sctF – Type 3 secretion system needle filament protein in Pseudomonas aeruginosa [P95434]

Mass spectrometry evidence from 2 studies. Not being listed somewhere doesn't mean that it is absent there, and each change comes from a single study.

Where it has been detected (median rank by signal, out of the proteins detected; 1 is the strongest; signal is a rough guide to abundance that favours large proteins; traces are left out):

  cultured cells | #1700 of 3100 (2 studies, 1500 to 1900)
  cultured cells (Pseudomonas aeruginosa with Pseudomonas phage phiKZ) | #2000 of 3300 (1 study)

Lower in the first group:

  Pseudomonas aeruginosa clinical isolate LESB58 grown in cation-adjusted Mueller-Hinton broth; hydrogen peroxide (2 h) vs untreated 2 h control: 6.6x (n=4)
  Pseudomonas aeruginosa clinical isolate LESB58 grown in cation-adjusted Mueller-Hinton broth; carbenicillin (4 h) vs untreated 4 h control: 7.2x (n=4)